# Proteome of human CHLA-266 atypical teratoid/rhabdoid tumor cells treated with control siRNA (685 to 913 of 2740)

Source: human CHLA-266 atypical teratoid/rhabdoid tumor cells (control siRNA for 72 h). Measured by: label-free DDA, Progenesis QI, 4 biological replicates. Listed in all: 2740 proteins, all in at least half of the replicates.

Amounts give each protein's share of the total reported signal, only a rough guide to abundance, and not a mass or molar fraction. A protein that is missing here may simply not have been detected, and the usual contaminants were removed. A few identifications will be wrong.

{"Gene": "SAE1", "Description": "SUMO-activating enzyme subunit 1", "Abundance (ppm)": 180}
{"Gene": "PSMA5", "Description": "Proteasome subunit alpha type-5", "Abundance (ppm)": 180}
{"Gene": "GNB4", "Description": "Guanine nucleotide-binding protein subunit beta-4", "Abundance (ppm)": 180}
{"Gene": "ALDH2", "Description": "Aldehyde dehydrogenase, mitochondrial", "Abundance (ppm)": 180}
{"Gene": "RBM39", "Description": "RNA-binding protein 39", "Abundance (ppm)": 180}
{"Gene": "CYRIB", "Description": "CYFIP-related Rac1 interactor B", "Abundance (ppm)": 180}
{"Gene": "API5", "Description": "Apoptosis inhibitor 5", "Abundance (ppm)": 170}
{"Gene": "PSMD12", "Description": "26S proteasome non-ATPase regulatory subunit 12", "Abundance (ppm)": 170}
{"Gene": "YARS1", "Description": "Tyrosine--tRNA ligase, cytoplasmic", "Abundance (ppm)": 170}
{"Gene": "HDGF", "Description": "Hepatoma-derived growth factor", "Abundance (ppm)": 170}
{"Gene": "SARNP", "Description": "SAP domain-containing ribonucleoprotein", "Abundance (ppm)": 170}
{"Gene": "GTPBP4", "Description": "GTP-binding protein 4", "Abundance (ppm)": 170}
{"Gene": "CALU", "Description": "Calumenin", "Abundance (ppm)": 170}
{"Gene": "AHCYL2", "Description": "Adenosylhomocysteinase 3", "Abundance (ppm)": 170}
{"Gene": "PSMD7", "Description": "26S proteasome non-ATPase regulatory subunit 7", "Abundance (ppm)": 170}
{"Gene": "KPNA4", "Description": "Importin subunit alpha-3", "Abundance (ppm)": 170}
{"Gene": "TRMT112", "Description": "Multifunctional methyltransferase subunit TRM112-like protein", "Abundance (ppm)": 170}
{"Gene": "RPL28", "Description": "Large ribosomal subunit protein eL28", "Abundance (ppm)": 170}
{"Gene": "LMAN2", "Description": "Vesicular integral-membrane protein VIP36", "Abundance (ppm)": 170}
{"Gene": "LGALS3BP", "Description": "Galectin-3-binding protein", "Abundance (ppm)": 170}
{"Gene": "EIF2S1", "Description": "Eukaryotic translation initiation factor 2 subunit 1", "Abundance (ppm)": 170}
{"Gene": "SSR4", "Description": "Translocon-associated protein subunit delta", "Abundance (ppm)": 170}
{"Gene": "PAFAH1B1", "Description": "Platelet-activating factor acetylhydrolase IB subunit beta", "Abundance (ppm)": 170}
{"Gene": "HNRNPUL1", "Description": "Heterogeneous nuclear ribonucleoprotein U-like protein 1", "Abundance (ppm)": 170}
{"Gene": "ILVBL", "Description": "2-hydroxyacyl-CoA lyase 2", "Abundance (ppm)": 170}
{"Gene": "XRN2", "Description": "5'-3' exoribonuclease 2", "Abundance (ppm)": 170}
{"Gene": "ALDH7A1", "Description": "Alpha-aminoadipic semialdehyde dehydrogenase", "Abundance (ppm)": 170}
{"Gene": "BUB3", "Description": "Mitotic checkpoint protein BUB3", "Abundance (ppm)": 170}
{"Gene": "STRBP", "Description": "Spermatid perinuclear RNA-binding protein", "Abundance (ppm)": 170}
{"Gene": "AHSA1", "Description": "Activator of 90 kDa heat shock protein ATPase homolog 1", "Abundance (ppm)": 170}
{"Gene": "CPT2", "Description": "Carnitine O-palmitoyltransferase 2, mitochondrial", "Abundance (ppm)": 170}
{"Gene": "EIF3I", "Description": "Eukaryotic translation initiation factor 3 subunit I", "Abundance (ppm)": 170}
{"Gene": "TXN", "Description": "Thioredoxin", "Abundance (ppm)": 170}
{"Gene": "IVD", "Description": "Isovaleryl-CoA dehydrogenase, mitochondrial", "Abundance (ppm)": 160}
{"Gene": "SRP14", "Description": "Signal recognition particle 14 kDa protein", "Abundance (ppm)": 160}
{"Gene": "EIF3F", "Description": "Eukaryotic translation initiation factor 3 subunit F", "Abundance (ppm)": 160}
{"Gene": "USP9X", "Description": "Ubiquitin carboxyl-terminal hydrolase 9X", "Abundance (ppm)": 160}
{"Gene": "ATP13A1", "Description": "Endoplasmic reticulum transmembrane helix translocase", "Abundance (ppm)": 160}
{"Gene": "WARS1", "Description": "Tryptophan--tRNA ligase, cytoplasmic", "Abundance (ppm)": 160}
{"Gene": "CFL2", "Description": "Cofilin-2", "Abundance (ppm)": 160}
{"Gene": "PRSS12", "Description": "Neurotrypsin", "Abundance (ppm)": 160}
{"Gene": "FBXO2", "Description": "F-box only protein 2", "Abundance (ppm)": 160}
{"Gene": "PGRMC2", "Description": "Membrane-associated progesterone receptor component 2", "Abundance (ppm)": 160}
{"Gene": "EIF5", "Description": "Eukaryotic translation initiation factor 5", "Abundance (ppm)": 160}
{"Gene": "NAPA", "Description": "Alpha-soluble NSF attachment protein", "Abundance (ppm)": 160}
{"Gene": "STAT3", "Description": "Signal transducer and activator of transcription 3", "Abundance (ppm)": 160}
{"Gene": "DDX18", "Description": "ATP-dependent RNA helicase DDX18", "Abundance (ppm)": 160}
{"Gene": "PCBD1", "Description": "Pterin-4-alpha-carbinolamine dehydratase", "Abundance (ppm)": 160}
{"Gene": "FUBP3", "Description": "Far upstream element-binding protein 3", "Abundance (ppm)": 160}
{"Gene": "RTN4", "Description": "Reticulon-4", "Abundance (ppm)": 160}
{"Gene": "LRRC47", "Description": "Leucine-rich repeat-containing protein 47", "Abundance (ppm)": 160}
{"Gene": "CKAP5", "Description": "Cytoskeleton-associated protein 5", "Abundance (ppm)": 160}
{"Gene": "MTHFD1L", "Description": "Monofunctional C1-tetrahydrofolate synthase, mitochondrial", "Abundance (ppm)": 160}
{"Gene": "BCAM", "Description": "Basal cell adhesion molecule", "Abundance (ppm)": 150}
{"Gene": "APEH", "Description": "Acylamino-acid-releasing enzyme", "Abundance (ppm)": 150}
{"Gene": "DPP3", "Description": "Dipeptidyl peptidase 3", "Abundance (ppm)": 150}
{"Gene": "RPL10", "Description": "Large ribosomal subunit protein uL16", "Abundance (ppm)": 150}
{"Gene": "SRSF6", "Description": "Serine/arginine-rich splicing factor 6", "Abundance (ppm)": 150}
{"Gene": "ABCF1", "Description": "ATP-binding cassette sub-family F member 1", "Abundance (ppm)": 150}
{"Gene": "AIMP2", "Description": "Aminoacyl tRNA synthase complex-interacting multifunctional protein 2", "Abundance (ppm)": 150}
{"Gene": "ACOT13", "Description": "Acyl-coenzyme A thioesterase 13", "Abundance (ppm)": 150}
{"Gene": "ADAR", "Description": "Double-stranded RNA-specific adenosine deaminase", "Abundance (ppm)": 150}
{"Gene": "SNRNP70", "Description": "U1 small nuclear ribonucleoprotein 70 kDa", "Abundance (ppm)": 150}
{"Gene": "AKR7A2", "Description": "Aflatoxin B1 aldehyde reductase member 2", "Abundance (ppm)": 150}
{"Gene": "BLMH", "Description": "Bleomycin hydrolase", "Abundance (ppm)": 150}
{"Gene": "RPL19", "Description": "Large ribosomal subunit protein eL19", "Abundance (ppm)": 150}
{"Gene": "ACOT1", "Description": "Acyl-coenzyme A thioesterase 1", "Abundance (ppm)": 150}
{"Gene": "PAK2", "Description": "Serine/threonine-protein kinase PAK 2", "Abundance (ppm)": 150}
{"Gene": "CNN3", "Description": "Calponin-3", "Abundance (ppm)": 150}
{"Gene": "MCM4", "Description": "DNA replication licensing factor MCM4", "Abundance (ppm)": 150}
{"Gene": "SYPL1", "Description": "Synaptophysin-like protein 1", "Abundance (ppm)": 150}
{"Gene": "DNAJB1", "Description": "DnaJ homolog subfamily B member 1", "Abundance (ppm)": 150}
{"Gene": "SRP9", "Description": "Signal recognition particle 9 kDa protein", "Abundance (ppm)": 150}
{"Gene": "RPS28", "Description": "Small ribosomal subunit protein eS28", "Abundance (ppm)": 150}
{"Gene": "PON2", "Description": "Serum paraoxonase/arylesterase 2", "Abundance (ppm)": 150}
{"Gene": "PI4K2A", "Description": "Phosphatidylinositol 4-kinase type 2-alpha", "Abundance (ppm)": 150}
{"Gene": "GNAI2", "Description": "Guanine nucleotide-binding protein G(i) subunit alpha-2", "Abundance (ppm)": 150}
{"Gene": "CCDC47", "Description": "PAT complex subunit CCDC47", "Abundance (ppm)": 150}
{"Gene": "DHRS9", "Description": "Dehydrogenase/reductase SDR family member 9", "Abundance (ppm)": 150}
{"Gene": "PFKP", "Description": "ATP-dependent 6-phosphofructokinase, platelet type", "Abundance (ppm)": 150}
{"Gene": "NDUFV1", "Description": "NADH dehydrogenase [ubiquinone] flavoprotein 1, mitochondrial", "Abundance (ppm)": 150}
{"Gene": "TRA2B", "Description": "Transformer-2 protein homolog beta", "Abundance (ppm)": 150}
{"Gene": "CDH2", "Description": "Cadherin-2", "Abundance (ppm)": 140}
{"Gene": "RPL35", "Description": "Large ribosomal subunit protein uL29", "Abundance (ppm)": 140}
{"Gene": "SEC22B", "Description": "Vesicle-trafficking protein SEC22b", "Abundance (ppm)": 140}
{"Gene": "SDHA", "Description": "Succinate dehydrogenase [ubiquinone] flavoprotein subunit, mitochondrial", "Abundance (ppm)": 140}
{"Gene": "PFN2", "Description": "Profilin-2", "Abundance (ppm)": 140}
{"Gene": "DDX27", "Description": "Probable ATP-dependent RNA helicase DDX27", "Abundance (ppm)": 140}
{"Gene": "NCLN", "Description": "BOS complex subunit NCLN", "Abundance (ppm)": 140}
{"Gene": "RPS29", "Description": "Small ribosomal subunit protein uS14", "Abundance (ppm)": 140}
{"Gene": "SKP1", "Description": "S-phase kinase-associated protein 1", "Abundance (ppm)": 140}
{"Gene": "HADH", "Description": "Hydroxyacyl-coenzyme A dehydrogenase, mitochondrial", "Abundance (ppm)": 140}
{"Gene": "PLIN3", "Description": "Perilipin-3", "Abundance (ppm)": 140}
{"Gene": "PSMB6", "Description": "Proteasome subunit beta type-6", "Abundance (ppm)": 140}
{"Gene": "P4HA1", "Description": "Prolyl 4-hydroxylase subunit alpha-1", "Abundance (ppm)": 140}
{"Gene": "PAFAH1B3", "Description": "Platelet-activating factor acetylhydrolase IB subunit alpha1", "Abundance (ppm)": 140}
{"Gene": "PFKL", "Description": "ATP-dependent 6-phosphofructokinase, liver type", "Abundance (ppm)": 140}
{"Gene": "ANKRD46", "Description": "Ankyrin repeat domain-containing protein 46", "Abundance (ppm)": 140}
{"Gene": "COX4I1", "Description": "Cytochrome c oxidase subunit 4 isoform 1, mitochondrial", "Abundance (ppm)": 140}
{"Gene": "MGARP", "Description": "Protein MGARP", "Abundance (ppm)": 140}
{"Gene": "SMC1A", "Description": "Structural maintenance of chromosomes protein 1A", "Abundance (ppm)": 140}
{"Gene": "PDCD6", "Description": "Programmed cell death protein 6", "Abundance (ppm)": 140}
{"Gene": "PSMB3", "Description": "Proteasome subunit beta type-3", "Abundance (ppm)": 140}
{"Gene": "USP7", "Description": "Ubiquitin carboxyl-terminal hydrolase 7", "Abundance (ppm)": 140}
{"Gene": "SEC63", "Description": "Translocation protein SEC63 homolog", "Abundance (ppm)": 140}
{"Gene": "MAN2A1", "Description": "Alpha-mannosidase 2", "Abundance (ppm)": 140}
{"Gene": "ACTR2", "Description": "Actin-related protein 2", "Abundance (ppm)": 140}
{"Gene": "TRMT10C", "Description": "tRNA methyltransferase 10 homolog C", "Abundance (ppm)": 130}
{"Gene": "PLS1", "Description": "Plastin-1", "Abundance (ppm)": 130}
{"Gene": "DDX47", "Description": "Probable ATP-dependent RNA helicase DDX47", "Abundance (ppm)": 130}
{"Gene": "ALDH3A2", "Description": "Aldehyde dehydrogenase family 3 member A2", "Abundance (ppm)": 130}
{"Gene": "PGM1", "Description": "Phosphoglucomutase-1", "Abundance (ppm)": 130}
{"Gene": "PSMD8", "Description": "26S proteasome non-ATPase regulatory subunit 8", "Abundance (ppm)": 130}
{"Gene": "MYO6", "Description": "Unconventional myosin-VI", "Abundance (ppm)": 130}
{"Gene": "HP1BP3", "Description": "Heterochromatin protein 1-binding protein 3", "Abundance (ppm)": 130}
{"Gene": "PPT1", "Description": "Palmitoyl-protein thioesterase 1", "Abundance (ppm)": 130}
{"Gene": "SEC14L1", "Description": "SEC14-like protein 1", "Abundance (ppm)": 130}
{"Gene": "EIF2S2", "Description": "Eukaryotic translation initiation factor 2 subunit 2", "Abundance (ppm)": 130}
{"Gene": "HSD17B12", "Description": "Very-long-chain 3-oxoacyl-CoA reductase", "Abundance (ppm)": 130}
{"Gene": "ATP6V0D1", "Description": "V-type proton ATPase subunit d 1", "Abundance (ppm)": 130}
{"Gene": "QDPR", "Description": "Dihydropteridine reductase", "Abundance (ppm)": 130}
{"Gene": "PSMB7", "Description": "Proteasome subunit beta type-7", "Abundance (ppm)": 130}
{"Gene": "RAB18", "Description": "Ras-related protein Rab-18", "Abundance (ppm)": 130}
{"Gene": "SNRNP40", "Description": "U5 small nuclear ribonucleoprotein 40 kDa protein", "Abundance (ppm)": 130}
{"Gene": "TMX1", "Description": "Thioredoxin-related transmembrane protein 1", "Abundance (ppm)": 130}
{"Gene": "CTSB", "Description": "Cathepsin B", "Abundance (ppm)": 130}
{"Gene": "TOP1", "Description": "DNA topoisomerase 1", "Abundance (ppm)": 130}
{"Gene": "TIMM44", "Description": "Mitochondrial import inner membrane translocase subunit TIM44", "Abundance (ppm)": 130}
{"Gene": "TOP2A", "Description": "DNA topoisomerase 2-alpha", "Abundance (ppm)": 130}
{"Gene": "EIF3K", "Description": "Eukaryotic translation initiation factor 3 subunit K", "Abundance (ppm)": 130}
{"Gene": "HNRNPUL2", "Description": "Heterogeneous nuclear ribonucleoprotein U-like protein 2", "Abundance (ppm)": 130}
{"Gene": "LIN7C", "Description": "Protein lin-7 homolog C", "Abundance (ppm)": 130}
{"Gene": "TUBB6", "Description": "Tubulin beta-6 chain", "Abundance (ppm)": 130}
{"Gene": "AP3B1", "Description": "AP-3 complex subunit beta-1", "Abundance (ppm)": 130}
{"Gene": "GARS1", "Description": "Glycine--tRNA ligase", "Abundance (ppm)": 130}
{"Gene": "EIF4G3", "Description": "Eukaryotic translation initiation factor 4 gamma 3", "Abundance (ppm)": 130}
{"Gene": "PRPF6", "Description": "Pre-mRNA-processing factor 6", "Abundance (ppm)": 130}
{"Gene": "NUP93", "Description": "Nuclear pore complex protein Nup93", "Abundance (ppm)": 130}
{"Gene": "ZYX", "Description": "Zyxin", "Abundance (ppm)": 130}
{"Gene": "SLC2A3", "Description": "Solute carrier family 2, facilitated glucose transporter member 3", "Abundance (ppm)": 130}
{"Gene": "TUBB2B", "Description": "Tubulin beta-2B chain", "Abundance (ppm)": 130}
{"Gene": "PDCD11", "Description": "Protein RRP5 homolog", "Abundance (ppm)": 130}
{"Gene": "SNX12", "Description": "Sorting nexin-12", "Abundance (ppm)": 130}
{"Gene": "LRRC40", "Description": "Leucine-rich repeat-containing protein 40", "Abundance (ppm)": 130}
{"Gene": "DKC1", "Description": "H/ACA ribonucleoprotein complex subunit DKC1", "Abundance (ppm)": 120}
{"Gene": "NDUFA4", "Description": "Cytochrome c oxidase subunit NDUFA4", "Abundance (ppm)": 120}
{"Gene": "SUB1", "Description": "Activated RNA polymerase II transcriptional coactivator p15", "Abundance (ppm)": 120}
{"Gene": "SLC25A24", "Description": "Mitochondrial adenyl nucleotide antiporter SLC25A24", "Abundance (ppm)": 120}
{"Gene": "UBE2L3", "Description": "Ubiquitin-conjugating enzyme E2 L3", "Abundance (ppm)": 120}
{"Gene": "RFC5", "Description": "Replication factor C subunit 5", "Abundance (ppm)": 120}
{"Gene": "SRRT", "Description": "Serrate RNA effector molecule homolog", "Abundance (ppm)": 120}
{"Gene": "DDX6", "Description": "Probable ATP-dependent RNA helicase DDX6", "Abundance (ppm)": 120}
{"Gene": "TRIP13", "Description": "Pachytene checkpoint protein 2 homolog", "Abundance (ppm)": 120}
{"Gene": "DNPH1", "Description": "5-hydroxymethyl-dUMP N-hydrolase", "Abundance (ppm)": 120}
{"Gene": "LLGL1", "Description": "Lethal(2) giant larvae protein homolog 1", "Abundance (ppm)": 120}
{"Gene": "PPM1G", "Description": "Protein phosphatase 1G", "Abundance (ppm)": 120}
{"Gene": "NRDC", "Description": "Nardilysin", "Abundance (ppm)": 120}
{"Gene": "COPE", "Description": "Coatomer subunit epsilon", "Abundance (ppm)": 120}
{"Gene": "GLB1", "Description": "Beta-galactosidase", "Abundance (ppm)": 120}
{"Gene": "NDUFS2", "Description": "NADH dehydrogenase [ubiquinone] iron-sulfur protein 2, mitochondrial", "Abundance (ppm)": 120}
{"Gene": "DNAJA1", "Description": "DnaJ homolog subfamily A member 1", "Abundance (ppm)": 120}
{"Gene": "LSS", "Description": "Lanosterol synthase", "Abundance (ppm)": 120}
{"Gene": "USO1", "Description": "General vesicular transport factor p115", "Abundance (ppm)": 120}
{"Gene": "MYDGF", "Description": "Myeloid-derived growth factor", "Abundance (ppm)": 120}
{"Gene": "GOT1", "Description": "Aspartate aminotransferase, cytoplasmic", "Abundance (ppm)": 120}
{"Gene": "BCCIP", "Description": "BRCA2 and CDKN1A-interacting protein", "Abundance (ppm)": 120}
{"Gene": "SBDS", "Description": "Ribosome maturation protein SBDS", "Abundance (ppm)": 120}
{"Gene": "SNX2", "Description": "Sorting nexin-2", "Abundance (ppm)": 120}
{"Gene": "TYMS", "Description": "Thymidylate synthase", "Abundance (ppm)": 120}
{"Gene": "MSH6", "Description": "DNA mismatch repair protein Msh6", "Abundance (ppm)": 120}
{"Gene": "GSS", "Description": "Glutathione synthetase", "Abundance (ppm)": 120}
{"Gene": "GNS", "Description": "N-acetylglucosamine-6-sulfatase", "Abundance (ppm)": 120}
{"Gene": "ERO1A", "Description": "ERO1-like protein alpha", "Abundance (ppm)": 120}
{"Gene": "RRP12", "Description": "RRP12-like protein", "Abundance (ppm)": 120}
{"Gene": "UBA6", "Description": "Ubiquitin-like modifier-activating enzyme 6", "Abundance (ppm)": 120}
{"Gene": "ARL6IP5", "Description": "PRA1 family protein 3", "Abundance (ppm)": 120}
{"Gene": "MACF1", "Description": "Microtubule-actin cross-linking factor 1, isoforms 1/2/3/4/5", "Abundance (ppm)": 120}
{"Gene": "ERLIN2", "Description": "Erlin-2", "Abundance (ppm)": 120}
{"Gene": "DDX39B", "Description": "Spliceosome RNA helicase DDX39B", "Abundance (ppm)": 120}
{"Gene": "FAF2", "Description": "FAS-associated factor 2", "Abundance (ppm)": 120}
{"Gene": "CNPY2", "Description": "Protein canopy homolog 2", "Abundance (ppm)": 120}
{"Gene": "IDE", "Description": "Insulin-degrading enzyme", "Abundance (ppm)": 120}
{"Gene": "CPT1A", "Description": "Carnitine O-palmitoyltransferase 1, liver isoform", "Abundance (ppm)": 120}
{"Gene": "GBE1", "Description": "1,4-alpha-glucan-branching enzyme", "Abundance (ppm)": 110}
{"Gene": "ARPC1A", "Description": "Actin-related protein 2/3 complex subunit 1A", "Abundance (ppm)": 110}
{"Gene": "TRA2A", "Description": "Transformer-2 protein homolog alpha", "Abundance (ppm)": 110}
{"Gene": "ACACA", "Description": "Acetyl-CoA carboxylase 1", "Abundance (ppm)": 110}
{"Gene": "SLC25A11", "Description": "Mitochondrial 2-oxoglutarate/malate carrier protein", "Abundance (ppm)": 110}
{"Gene": "EIF3J", "Description": "Eukaryotic translation initiation factor 3 subunit J", "Abundance (ppm)": 110}
{"Gene": "PLOD3", "Description": "Multifunctional procollagen lysine hydroxylase and glycosyltransferase LH3", "Abundance (ppm)": 110}
{"Gene": "BDH2", "Description": "Dehydrogenase/reductase SDR family member 6", "Abundance (ppm)": 110}
{"Gene": "UGGT1", "Description": "UDP-glucose:glycoprotein glucosyltransferase 1", "Abundance (ppm)": 110}
{"Gene": "TM9SF3", "Description": "Transmembrane 9 superfamily member 3", "Abundance (ppm)": 110}
{"Gene": "SERBP1", "Description": "SERPINE1 mRNA-binding protein 1", "Abundance (ppm)": 110}
{"Gene": "COX5B", "Description": "Cytochrome c oxidase subunit 5B, mitochondrial", "Abundance (ppm)": 110}
{"Gene": "NEBL", "Description": "Nebulette", "Abundance (ppm)": 110}
{"Gene": "STX12", "Description": "Syntaxin-12", "Abundance (ppm)": 110}
{"Gene": "DCTN2", "Description": "Dynactin subunit 2", "Abundance (ppm)": 110}
{"Gene": "PSMD14", "Description": "26S proteasome non-ATPase regulatory subunit 14", "Abundance (ppm)": 110}
{"Gene": "DHX30", "Description": "ATP-dependent RNA helicase DHX30", "Abundance (ppm)": 110}
{"Gene": "PGAM5", "Description": "Serine/threonine-protein phosphatase PGAM5, mitochondrial", "Abundance (ppm)": 110}
{"Gene": "SMU1", "Description": "WD40 repeat-containing protein SMU1", "Abundance (ppm)": 110}
{"Gene": "GLO1", "Description": "Lactoylglutathione lyase", "Abundance (ppm)": 110}
{"Gene": "KIF5A", "Description": "Kinesin heavy chain isoform 5A", "Abundance (ppm)": 110}
{"Gene": "EIF3L", "Description": "Eukaryotic translation initiation factor 3 subunit L", "Abundance (ppm)": 110}
{"Gene": "PABPN1", "Description": "Polyadenylate-binding protein 2", "Abundance (ppm)": 110}
{"Gene": "ARF5", "Description": "ADP-ribosylation factor 5", "Abundance (ppm)": 110}
{"Gene": "HK1", "Description": "Hexokinase-1", "Abundance (ppm)": 110}
{"Gene": "DDX42", "Description": "ATP-dependent RNA helicase DDX42", "Abundance (ppm)": 110}
{"Gene": "FAM98B", "Description": "Protein FAM98B", "Abundance (ppm)": 110}
{"Gene": "FAU", "Description": "Ubiquitin-like FUBI-ribosomal protein eS30 fusion protein", "Abundance (ppm)": 110}
{"Gene": "EPB41L2", "Description": "Band 4.1-like protein 2", "Abundance (ppm)": 110}
{"Gene": "SCRN1", "Description": "Secernin-1", "Abundance (ppm)": 110}
{"Gene": "MICAL2", "Description": "[F-actin]-monooxygenase MICAL2", "Abundance (ppm)": 110}
{"Gene": "MRPL38", "Description": "Large ribosomal subunit protein mL38", "Abundance (ppm)": 110}
{"Gene": "GNAI3", "Description": "Guanine nucleotide-binding protein G(i) subunit alpha-3", "Abundance (ppm)": 110}
{"Gene": "H2AC21", "Description": "Histone H2A type 2-B", "Abundance (ppm)": 110}
{"Gene": "NUP133", "Description": "Nuclear pore complex protein Nup133", "Abundance (ppm)": 110}
{"Gene": "BLVRA", "Description": "Biliverdin reductase A", "Abundance (ppm)": 110}
{"Gene": "GNAS", "Description": "Guanine nucleotide-binding protein G(s) subunit alpha isoforms XLas", "Abundance (ppm)": 110}
{"Gene": "RPS24", "Description": "Small ribosomal subunit protein eS24", "Abundance (ppm)": 110}
{"Gene": "CCN2", "Description": "CCN family member 2", "Abundance (ppm)": 110}
{"Gene": "LAMB2", "Description": "Laminin subunit beta-2", "Abundance (ppm)": 110}
{"Gene": "MRPL37", "Description": "Large ribosomal subunit protein mL37", "Abundance (ppm)": 110}
{"Gene": "DFFA", "Description": "DNA fragmentation factor subunit alpha", "Abundance (ppm)": 110}
{"Gene": "PMPCA", "Description": "Mitochondrial-processing peptidase subunit alpha", "Abundance (ppm)": 110}
{"Gene": "ATP6V0A1", "Description": "V-type proton ATPase 116 kDa subunit a 1", "Abundance (ppm)": 110}
{"Gene": "OGA", "Description": "Protein O-GlcNAcase", "Abundance (ppm)": 110}
{"Gene": "UFL1", "Description": "E3 UFM1-protein ligase 1", "Abundance (ppm)": 110}